**Replication factor C subunit 4 (Rfc4) in Cricetulus griseus**

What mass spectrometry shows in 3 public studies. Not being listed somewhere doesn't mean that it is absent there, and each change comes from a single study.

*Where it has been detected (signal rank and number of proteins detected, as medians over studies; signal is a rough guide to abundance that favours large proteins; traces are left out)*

CHO-K1 cells	no. 1200 of 4400 (3 studies, 1100 to 1500)
CHO-K1GS cells	no. 1600 of 4700 (1 study)

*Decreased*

stationary phase (168 h) vs exponential growth phase (96 h) [non-antibody-producing CHO-K1GS cells grown in shake-flask culture]: 1.6× (n=4)